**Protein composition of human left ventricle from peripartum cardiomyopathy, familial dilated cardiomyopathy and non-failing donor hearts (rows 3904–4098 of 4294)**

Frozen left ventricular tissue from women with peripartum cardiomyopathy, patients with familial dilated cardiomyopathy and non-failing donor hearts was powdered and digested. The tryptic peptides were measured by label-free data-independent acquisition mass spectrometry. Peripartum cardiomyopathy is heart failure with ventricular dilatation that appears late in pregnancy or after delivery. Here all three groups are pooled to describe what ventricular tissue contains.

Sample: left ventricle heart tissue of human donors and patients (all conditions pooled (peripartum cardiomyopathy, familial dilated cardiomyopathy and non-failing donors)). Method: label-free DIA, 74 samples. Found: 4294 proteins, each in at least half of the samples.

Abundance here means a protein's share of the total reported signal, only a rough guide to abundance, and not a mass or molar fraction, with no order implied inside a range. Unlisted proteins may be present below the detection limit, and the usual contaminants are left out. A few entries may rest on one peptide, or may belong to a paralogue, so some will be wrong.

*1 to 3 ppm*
AAMP, Angio-associated migratory cell protein
ACACA, Acetyl-CoA carboxylase 1
APBA1, Amyloid-beta A4 precursor protein-binding family A member 1
ATP13A1, Endoplasmic reticulum transmembrane helix translocase
ATP6AP1, V-type proton ATPase subunit S1
ATXN2L, Ataxin-2-like protein
BORCS6, BLOC-1-related complex subunit 6
CALCRL, Calcitonin gene-related peptide type 1 receptor
CCAR1, Cell division cycle and apoptosis regulator protein 1
CFP, Properdin
CHDH, Choline dehydrogenase, mitochondrial
CHKB, Choline/ethanolamine kinase
CHTOP, Chromatin target of PRMT1 protein
COL16A1, Collagen alpha-1(XVI) chain
COLEC12, Collectin-12
CPN1, Carboxypeptidase N catalytic chain
CRELD2, Protein disulfide isomerase CRELD2
DNAAF5, Dynein axonemal assembly factor 5
DNAJC10, DnaJ homolog subfamily C member 10
DPH5, Diphthine methyl ester synthase
EBP, 3-beta-hydroxysteroid-Delta(8),Delta(7)-isomerase
EIF2B5, Translation initiation factor eIF2B subunit epsilon
ELMO2, Engulfment and cell motility protein 2
ELP1, Elongator complex protein 1
EMC8, ER membrane protein complex subunit 8
EMCN, Endomucin
EOGT, EGF domain-specific O-linked N-acetylglucosamine transferase
ERAP2, Endoplasmic reticulum aminopeptidase 2
ERGIC3, Endoplasmic reticulum-Golgi intermediate compartment protein 3
F13B, Coagulation factor XIII B chain
F3, Tissue factor
FILIP1L, Filamin A-interacting protein 1-like
FUNDC1, FUN14 domain-containing protein 1
GABPA, GA-binding protein alpha chain
GIMAP8, GTPase IMAP family member 8
GOLGA4, Golgin subfamily A member 4
HAAO, 3-hydroxyanthranilate 3,4-dioxygenase
HCFC1, Host cell factor 1
IGHV1-45, Immunoglobulin heavy variable 1-45
IGHV1-69, Immunoglobulin heavy variable 1-69
ITGB2, Integrin beta-2
JAM2, Junctional adhesion molecule B
JCAD, Junctional cadherin 5-associated protein
KIF13B, Kinesin-like protein KIF13B
LBR, Delta(14)-sterol reductase LBR
LCK/SRC, Tyrosine-protein kinase Lck
LPIN1, Phosphatidate phosphatase LPIN1
MARK2, Serine/threonine-protein kinase MARK2
MPZ, Myelin protein P0
MPZL1, Myelin protein zero-like protein 1
MRPL20, Large ribosomal subunit protein bL20m
MRPL33, Large ribosomal subunit protein bL33m
MRPS30, Large ribosomal subunit protein mL65
MUC5B, Mucin-5B
MYEF2, Myelin expression factor 2
NELFA, Negative elongation factor A
NELFB, Negative elongation factor B
NISCH, Nischarin
NOMO3/NOMO2, BOS complex subunit NOMO3
NRDC, Nardilysin
NRIP2, Nuclear receptor-interacting protein 2
OXLD1, Oxidoreductase-like domain-containing protein 1
PANX1, Pannexin-1
PCM1, Pericentriolar material 1 protein
PHF5A, PHD finger-like domain-containing protein 5A
PHLDB2, Pleckstrin homology-like domain family B member 2
PIP5K1C, Phosphatidylinositol 4-phosphate 5-kinase type-1 gamma
PLA2G15, Lysosomal phospholipase A and acyltransferase
PLAC9, Placenta-specific protein 9
PLEKHF2, Pleckstrin homology domain-containing family F member 2
PLOD1, Procollagen-lysine,2-oxoglutarate 5-dioxygenase 1
PROC, Vitamin K-dependent protein C
PRPF31, U4/U6 small nuclear ribonucleoprotein Prp31
PRPF4, U4/U6 small nuclear ribonucleoprotein Prp4
RABEP2, Rab GTPase-binding effector protein 2
RAP2A, Ras-related protein Rap-2a
RECK, Reversion-inducing cysteine-rich protein with Kazal motifs
RMND5A, E3 ubiquitin-protein transferase RMND5A
RUSF1, RUS family member 1
SCAF8, SR-related and CTD-associated factor 8
SEC16A, Protein transport protein Sec16A
SEC62, Translocation protein SEC62
SELENOT, Thioredoxin reductase-like selenoprotein T
SEPHS2, Selenide, water dikinase 2
SERINC1, Serine incorporator 1
SF3A2, Splicing factor 3A subunit 2
SIRPA, Tyrosine-protein phosphatase non-receptor type substrate 1
SLC9A1, Sodium/hydrogen exchanger 1
STARD7, StAR-related lipid transfer protein 7, mitochondrial
TH, Tyrosine 3-monooxygenase
TMEM38A, Trimeric intracellular cation channel type A
TRMU, Mitochondrial tRNA-specific 2-thiouridylase 1
TSC22D2, TSC22 domain family protein 2
TTC7B, Tetratricopeptide repeat protein 7B
UBE2D1, Ubiquitin-conjugating enzyme E2 D1
UBE2G2, Ubiquitin-conjugating enzyme E2 G2
UBXN2B, UBX domain-containing protein 2B
UBXN7, UBX domain-containing protein 7
VWA5A, von Willebrand factor A domain-containing protein 5A
WDFY1, WD repeat and FYVE domain-containing protein 1
XPO4, Exportin-4
ZFR, Zinc finger RNA-binding protein
ZNF330, Zinc finger protein 330
ZYG11B, Protein zyg-11 homolog B

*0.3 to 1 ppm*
ARFGAP1, ADP-ribosylation factor GTPase-activating protein 1
ASB5, Ankyrin repeat and SOCS box protein 5
ATXN2, Ataxin-2
BLOC1S3, Biogenesis of lysosome-related organelles complex 1 subunit 3
BNIP3, BCL2/adenovirus E1B 19 kDa protein-interacting protein 3
C6orf89, Bombesin receptor-activated protein C6orf89
CAPN5, Calpain-5
CCDC9, Coiled-coil domain-containing protein 9
CDA, Cytidine deaminase
CDC42BPB, Serine/threonine-protein kinase MRCK beta
CHD4, Chromodomain-helicase-DNA-binding protein 4
CIAO2B, Cytosolic iron-sulfur assembly component 2B
CPTP, Ceramide-1-phosphate transfer protein
DCAF11, DDB1- and CUL4-associated factor 11
DCTN5, Dynactin subunit 5
DDX42, ATP-dependent RNA helicase DDX42
DLGAP4, Disks large-associated protein 4
DNAJC5, DnaJ homolog subfamily C member 5
DOCK5, Dedicator of cytokinesis protein 5
EHBP1L1, EH domain-binding protein 1-like protein 1
ENPP1, Ectonucleotide pyrophosphatase/phosphodiesterase family member 1
FADD, FAS-associated death domain protein
FAM50A, Protein FAM50A
FCGR3A, Low affinity immunoglobulin gamma Fc region receptor III-A
FKBP15, FK506-binding protein 15
FUCA2, Plasma alpha-L-fucosidase
GAS6, Growth arrest-specific protein 6
GBA1, Lysosomal acid glucosylceramidase
GET4, Golgi to ER traffic protein 4 homolog
GNAI1, Guanine nucleotide-binding protein G(i) subunit alpha-1
GNB4, Guanine nucleotide-binding protein subunit beta-4
HAMP, Hepcidin
HIP1, Huntingtin-interacting protein 1
IFIT1, Antiviral innate immune response effector IFIT1
IGFBP4, Insulin-like growth factor-binding protein 4
INSR, Insulin receptor
ITGAM, Integrin alpha-M
KIDINS220, Kinase D-interacting substrate of 220 kDa
KIF21A, Kinesin-like protein KIF21A
LCN2, Neutrophil gelatinase-associated lipocalin
LSP1, Lymphocyte-specific protein 1
LTBP3, Latent-transforming growth factor beta-binding protein 3
MCM3, DNA replication licensing factor MCM3
MGMT, Methylated-DNA--protein-cysteine methyltransferase
MIF4GD, MIF4G domain-containing protein
MKS1, Tectonic-like complex member MKS1
NCKIPSD, NCK-interacting protein with SH3 domain
NGLY1, Peptide-N(4)-(N-acetyl-beta-glucosaminyl)asparagine amidase
NOL8, Nucleolar protein 8
NRBP2, Nuclear receptor-binding protein 2
NUDCD1, NudC domain-containing protein 1
OAS3, 2'-5'-oligoadenylate synthase 3
PACSIN1, Protein kinase C and casein kinase substrate in neurons protein 1
PHACTR4, Phosphatase and actin regulator 4
PHC2, Polyhomeotic-like protein 2
PLXNA1, Plexin-A1
PLXNA4/PLXNA1, Plexin-A4
PNPLA6, Patatin-like phospholipase domain-containing protein 6
POLR2B, DNA-directed RNA polymerase II subunit RPB2
POLR2I, DNA-directed RNA polymerase II subunit RPB9
POLR2L, DNA-directed RNA polymerases I, II, and III subunit RPABC5
PTN, Pleiotrophin
RELCH, RAB11-binding protein RELCH
RNASE4, Ribonuclease 4
RNF123, E3 ubiquitin-protein ligase RNF123
SART1, U4/U6.U5 tri-snRNP-associated protein 1
SCYL1, N-terminal kinase-like protein
SDF2, Stromal cell-derived factor 2
SERPINA10, Protein Z-dependent protease inhibitor
SLC35F6, Solute carrier family 35 member F6
SMIM13, Small integral membrane protein 13
SNX21, Sorting nexin-21
STAG1, Cohesin subunit SA-1
STAT5A/STAT5B, Signal transducer and activator of transcription 5A
STX2, Syntaxin-2
SVIP, Small VCP/p97-interacting protein
TAOK1, Serine/threonine-protein kinase TAO1
TMEM30A, Cell cycle control protein 50A
TMTC3, Protein O-mannosyl-transferase TMTC3
TRAPPC5, Trafficking protein particle complex subunit 5
TRAPPC8, Trafficking protein particle complex subunit 8
TRIM47, E3 ubiquitin-protein ligase TRIM47
TRIR, Telomerase RNA component interacting RNase
UBLCP1, Ubiquitin-like domain-containing CTD phosphatase 1
USP12/USP46, Ubiquitin carboxyl-terminal hydrolase 12
VPS52, Vacuolar protein sorting-associated protein 52 homolog
VSIR, V-type immunoglobulin domain-containing suppressor of T-cell activation
WDR26, WD repeat-containing protein 26
XPO5, Exportin-5
ZNF428, Zinc finger protein 428
ZNF787, Zinc finger protein 787